NAA10 N(alpha)-acetyltransferase 10, NatA catalytic subunit, Equus caballus

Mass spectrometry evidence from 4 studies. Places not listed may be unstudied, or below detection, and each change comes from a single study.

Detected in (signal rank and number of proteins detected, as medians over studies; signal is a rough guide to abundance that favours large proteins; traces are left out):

myofibroblasts; no. 1400 of 3200 (1 study)
right atrium; no. 1600 of 3900 (2 studies, 1400 to 1900)
left ventricle; no. 1600 of 3600 (2 studies, 1400 to 1800)
right ventricle; no. 2000 of 4600 (1 study)
left atrium; no. 1600 of 3100 (3 studies, 1500 to 2000)